**Mus musculus Large ribosomal subunit protein bL32m (Mrpl32)**

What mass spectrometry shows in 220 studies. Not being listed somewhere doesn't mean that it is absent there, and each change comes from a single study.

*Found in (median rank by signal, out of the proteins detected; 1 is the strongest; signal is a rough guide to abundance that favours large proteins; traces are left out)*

* MIN6 cells | no. 210 of 8300 (1 study)
* γδT17 cells | no. 700 of 6100 (1 study)
* liver-recruited macrophages | no. 1400 of 4600 (1 study)
* pancreatic cancer cells | no. 1800 of 7100 (1 study)
* intestinal epithelial cells | no. 2000 of 7300 (1 study)
* kidney tubules | no. 1800 of 6100 (2 studies, 1800 to 1900)
* immortalized bone marrow-derived macrophages | no. 2100 of 6300 (1 study)
* C2C12 myotubes | no. 2000 of 5300 (2 studies, 1400 to 2700)
* left ventricle | no. 2000 of 4900 (3 studies, 1900 to 2200)
* quadriceps muscle | no. 1600 of 3100 (1 study)
* colon epithelium (Mus musculus with Citrobacter rodentium) | no. 2300 of 6300 (1 study)
* E0771 cells | no. 2200 of 6000 (1 study)
* colon epithelial cells | no. 2400 of 6800 (3 studies, 2000 to 4500)
* RAW264.7 cells | no. 2300 of 6200 (1 study)
* cardiomyocytes | no. 2200 of 5500 (1 study)
* lung adenocarcinoma cells | no. 2200 of 5500 (1 study)
* primary hepatocytes | no. 2100 of 4900 (2 studies, 2000 to 2200)
* heart | no. 2000 of 4700 (16 studies, middle half 1800 to 2800)
* KP-1 cells | no. 1800 of 3600 (1 study)
* brown adipose tissue | no. 2400 of 6000 (5 studies, 1700 to 3800)
* heart left ventricle | no. 2100 of 4200 (1 study)
* J774A.1 cells | no. 2500 of 5900 (1 study)
* induced regulatory T cells | no. 2000 of 3800 (1 study)
* pancreatic epithelial cells | no. 2400 of 5400 (1 study)
* hepatocytes | no. 2600 of 6600 (3 studies, 1300 to 3100)
* heart infarct border zone | no. 1800 of 2900 (1 study)
* spinal cord neural stem cells | no. 2500 of 5400 (1 study)
* BV-2 cells | no. 2700 of 6200 (3 studies, 1400 to 3500)
* cortical neurons | no. 2900 of 7300 (2 studies, 2100 to 3700)
* soleus muscle | no. 2400 of 4800 (1 study)
* small intestine epithelium | no. 2400 of 4900 (1 study)
* hepatoma cells | no. 3400 of 8600 (1 study)
* right ventricle | no. 2600 of 4900 (3 studies, 1900 to 2700)
* skeletal muscle | no. 3300 of 7500 (2 studies, 3100 to 3400)
* cardiac outflow tract | no. 3000 of 6200 (1 study)
* diaphragm | no. 3000 of 6100 (1 study)
* retina | no. 3000 of 6100 (2 studies, 1400 to 4600)
* marginal zone B cells | no. 2700 of 4900 (1 study)
* splenic red pulp macrophages | no. 3100 of 6400 (1 study)
* splenic marginal zone B cells | no. 2700 of 4900 (1 study)
* embryonic stem cells | no. 2900 of 5700 (10 studies, middle half 2800 to 3500)
* pluripotent stem cells | no. 3200 of 7000 (1 study)
* KPK cells | no. 2400 of 3700 (1 study)
* kidney | no. 3200 of 6600 (11 studies, middle half 2800 to 3800)
* AML12 cells | no. 2900 of 5600 (2 studies, 1600 to 4300)
* primary myoblasts | no. 2800 of 5000 (2 studies, 2500 to 3200)
* neuroblastoma tumor | no. 3700 of 8200 (2 studies, 2200 to 5100)
* IMG microglial cells | no. 3600 of 7700 (2 studies, 3300 to 3800)
* left atrium | no. 3000 of 5300 (2 studies, 2500 to 3500)
* adipose tissue | no. 3300 of 6500 (1 study)
* liver | no. 3200 of 5900 (36 studies, middle half 2800 to 3500)
* MEF cells | no. 3000 of 5100 (1 study)
* blood progenitor cells | no. 3800 of 8300 (1 study)
* cancer-associated fibroblasts | no. 3200 of 5500 (1 study)
* cecum | no. 2800 of 4200 (1 study)
* N9 microglia | no. 3400 of 6300 (1 study)
* intestinal organoids | no. 3200 of 5300 (2 studies, 2600 to 3800)
* MH22a cells | no. 3500 of 6300 (1 study)
* mIMCD-3 cells | no. 3100 of 5100 (2 studies, 2600 to 3600)
* NSC-34 cells | no. 3500 of 6300 (1 study)
* intestine | no. 3900 of 7800 (2 studies, 3500 to 4300)
* microglia | no. 3900 of 7800 (2 studies, 1200 to 6700)
* Neuro-2a cells | no. 3800 of 7200 (2 studies, 3700 to 4000)
* embryonic fibroblasts | no. 3800 of 6900 (10 studies, middle half 3300 to 4200)
* colon | no. 4200 of 8200 (4 studies, 3300 to 5000)
* hematopoietic progenitor cells | no. 3800 of 6600 (1 study)
* CD4+ T cells | no. 4000 of 7200 (4 studies, 3400 to 4500)
* muscle stem cells | no. 3900 of 6900 (1 study)
* spleen | no. 4200 of 7800 (2 studies, 4100 to 4300)
* NIH-3T3 cells | no. 3900 of 6800 (2 studies, 3500 to 4300)
* bone marrow inflammatory monocytes | no. 3900 of 6700 (1 study)
* mast cells | no. 3900 of 6600 (1 study)
* dorsal root ganglion | no. 4500 of 8800 (2 studies, 3600 to 5300)
* calvarial osteoblasts | no. 3300 of 4800 (1 study)
* pancreatic cancer organoids | no. 3500 of 5100 (1 study)
* CD8+ T cells | no. 4100 of 6800 (8 studies, middle half 3400 to 4400)
* gastruloids | no. 3700 of 5500 (1 study)
* large intestine | no. 4200 of 7300 (1 study)
* gonadal white adipocytes | no. 4400 of 7600 (1 study)
* spinal cord stem cell cultures | no. 4400 of 7700 (1 study)
* Ba/F3 cells | no. 3800 of 5700 (1 study)
* thymus | no. 4600 of 7900 (2 studies, 3900 to 5200)
* embryo head | no. 4400 of 7400 (1 study)
* small cell lung cancer cells | no. 3900 of 5700 (1 study)
* MutuDC cells | no. 4100 of 6400 (1 study)
* head | no. 3900 of 5800 (1 study)
* embryo | no. 4000 of 5700 (1 study)
* hypothalamus | no. 4200 of 6300 (3 studies, 3400 to 4300)
* cytotoxic T cells | no. 4300 of 6700 (4 studies, 4000 to 4500)
* small intestine | no. 4400 of 6900 (1 study)
* cerebral cortex | no. 4500 of 7000 (5 studies, 3500 to 5900)
* Th2 cells | no. 4500 of 7200 (2 studies, 4100 to 4900)
* T cells | no. 4600 of 7400 (1 study)
* anterior presomitic mesoderm | no. 4700 of 7500 (1 study)
* posterior presomitic mesoderm | no. 4700 of 7400 (1 study)
* hippocampal neurons | no. 4900 of 8000 (1 study)
* hippocampus | no. 4600 of 7200 (2 studies, 4400 to 4900)
* B cells | no. 4600 of 6800 (2 studies, 3900 to 5200)
* cultured microglia | no. 4600 of 7000 (1 study)
* bone marrow-derived macrophages | no. 4700 of 7100 (2 studies, 4000 to 5400)
* somites | no. 4900 of 7500 (1 study)
* brain | no. 5000 of 7800 (7 studies, 3400 to 6500)
* B16-F10 cells | no. 5000 of 7400 (1 study)
* Hepa 1-6 cells | no. 5200 of 7800 (1 study)
* lung fibroblasts | no. 4900 of 7100 (1 study)
* fibroblasts | no. 5500 of 7900 (1 study)
* testis | no. 6100 of 9600 (2 studies, 5400 to 6800)
* primary neurons | no. 6200 of 9200 (1 study)
* glomeruli | no. 6700 of 9700 (1 study)

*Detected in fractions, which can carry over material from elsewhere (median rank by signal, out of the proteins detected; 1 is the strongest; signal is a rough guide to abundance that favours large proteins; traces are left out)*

* heart, mitochondria | no. 600 of 3000 (1 study)
* heart left ventricle, soluble fraction | no. 1500 of 5500 (1 study)
* brain microvessels, microvascular fragments | no. 1900 of 9100 (1 study)

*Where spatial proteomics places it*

* mitochondrion | liver, E14TG2a cells

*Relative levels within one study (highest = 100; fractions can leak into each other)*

* left ventricle 100, right ventricle 72, left atrium 32, right atrium 19
* BV-2 cells 100, cultured microglia 28, microglia 7
* dorsal spinal cord 100, dorsal root ganglion 9
* fractions of 4T1 cells: motile vesicles 100, blebbisomes 68, 2800 g pellet 23, large extracellular vesicles 5

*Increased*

* CD19+ B cells sorted from lymph nodes of adult C57BL/6 mice | LPS and IL-4 (24 h) vs naive | 2-fold (n=3)
* B cells purified from lymph nodes of adult C57BL/6 mice | anti-CD40 (40 h) vs naive | 1.9-fold (n=3)
* B cells purified from lymph nodes of adult C57BL/6 mice | anti-CD40 + IL-4 (40 h) vs naive | 3-fold (n=3)
* B cells purified from lymph nodes of adult C57BL/6 mice | anti-IgM (40 h) vs naive | 3.6-fold (n=3)
* B cells purified from lymph nodes of adult C57BL/6 mice | anti-IgM + anti-CD40 (40 h) vs naive | 3.8-fold (n=3); this study has 2 more such comparisons
* primary CD4+ T cells from mice transduced with an empty vector | CD3/CD28 activation for 48 h vs non-stimulated, empty vector | 2-fold (n=4)
* CD8+ T cells from wild-type mice | CD3/CD28 stimulation for 48 h vs not stimulated, Foxk1 knockout | 1.9-fold (n=4)
* gastrocnemius muscle of adult male mice | COX10 knockout vs wild type | 4.5-fold (n=3)
* Percoll-purified mitochondria from hearts of mice | Lrpprc knockout vs control | 1.7-fold (n=3)
* intestinal epithelial cells isolated from the colon of mice | wild-type Citrobacter rodentium infection vs uninfected | 1.4-fold (n=2)
* liver of mice | liver-specific Lonp1 knockout vs wild type | 1.9-fold (n=3)
* distant normal liver tissue of mice with hepatocellular carcinoma | HCC recurrence vs no recurrence | 1.6-fold (n=7)
* mouse NIH-3T3 fibroblasts | valinomycin vs vehicle | quantified only in Valinomycin (n=3)
* subcutaneous white adipose tissue of male C57BL/6J mice | cold (5 °C) vs thermoneutral (30 °C), 3 weeks | 2.8-fold (n=5)

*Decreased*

* interscapular brown adipose tissue of mice | high-fat diet vs normal chow diet | 1.3-fold (n=4)
* C2C12 mouse myotubes | sorafenib vs DMSO | quantified only in DMSO control (n=3)
* in vitro activated cytotoxic T lymphocytes from mouse, maintained in IL-2 | Usp30 knockout vs wild type, IL-2 maintained | 5.2-fold (n=4)
* in vitro activated cytotoxic T lymphocytes from mouse, maintained in IL-2 | Usp30 knockout vs wild type, both restimulated with anti-CD3 for 4.5 h | 4.9-fold (n=4)
* in vitro activated cytotoxic T lymphocytes from mouse, maintained in IL-2 | Usp30 knockout vs wild type, both restimulated with anti-CD3 for 4.5 h plus cycloheximide | 10-fold (n=4)
* in vitro activated cytotoxic T lymphocytes from mouse, maintained in IL-2 | cycloheximide vs none, during 4.5 h anti-CD3 restimulation, Usp30 knockout | 2.2-fold (n=4)
* mouse E14Tg2a embryonic stem cells | serum/LIF steady state vs 2iL ground state | 1.5-fold (n=3)
* mouse E14Tg2a embryonic stem cells | 2iL to serum/LIF for 7 days vs 2iL | 1.6-fold (n=3)
* ultrapure mitochondria isolated from hearts of 17-week-old mice | Ssbp1 knockout vs control | 1.5-fold (n=5)
* mini-gut organoids grown from mouse Lgr5+ intestinal stem cells in Matrigel | differentiated enterocyte-like state (Wnt inhibition with IWP-2) vs crypt-like state (Wnt stimulation with CHIR99021) | 2.1-fold (n=3)
* mini-gut organoids grown in Matrigel from mouse Lgr5+ intestinal stem cells | differentiated (Wnt inhibition, IWP-2) vs crypt-like (Wnt stimulation, CHIR99021) | 2.1-fold (n=3)
* mouse kidney medullary (KM) cells | ethanol vs untreated, in wild-type cells | quantified only in WT untreated (n=3)
* liver tissue of adult male C57BL/6N mice on a chow diet | IMT vs vehicle, both on a chow diet | 4.7-fold (n=3)
* liver tissue of adult male C57BL/6N mice on a high-fat diet | IMT vs vehicle, both on a high-fat diet | 6.3-fold (n=3)
* ultrapure mitochondria isolated from liver of adult male C57BL/6N mice on a chow diet | IMT vs vehicle, both on a chow diet | 4.6-fold (n=3)
* ultrapure mitochondria isolated from liver of adult male C57BL/6N mice on a high-fat diet | IMT vs vehicle, both on a high-fat diet | 4.5-fold (n=3)
* cytoplasmic fraction of livers from 3-month-old C57BL/6 mice | hepatocyte-specific Atg7 knockout vs control | 1.6-fold
* mouse MH22a hepatoma cells | tirapazamine-resistant subline (kept in 5 µM tirapazamine) vs parental line | 1.3-fold (n=3)
* primary hepatocytes isolated from liver of adult male C57BL/6NTac mice and 2D-cultured vs liver of adult male C57BL/6NTac mice | 24 h 2D culture of primary hepatocytes vs whole liver | 1.8-fold (n=8)

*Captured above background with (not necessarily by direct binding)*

* anti-FLAG pull-downs from crude mitochondria of heart of 13-week-old mice | Tfam-FLAG vs wild-type anti-FLAG pull-down, high-salt buffer | quantified only in FLAG high salt (n=4)

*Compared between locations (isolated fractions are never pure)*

* extracellular vesicles from mouse 4T1 breast cancer cells | MoVes vs small EVs | quantified only in MoVes (n=3)
* extracellular vesicles from mouse 4T1 breast cancer cells | MoVes vs large EVs | 17-fold higher (n=3)
* Mus musculus | dorsal spinal cord vs dorsal root ganglia | 11-fold higher (n=6)
* Mus musculus nuclear extract | kidney vs liver, ZT7 | 1.7-fold higher (n=3)
* heart tissue of mice | left atrium vs left ventricle | 3.1-fold lower (n=3)
* Mus musculus nuclear extract | lung vs liver, ZT10 | 5.2-fold lower (n=3)
* heart tissue of mice | right atrium vs right ventricle | 3.3-fold lower (n=3)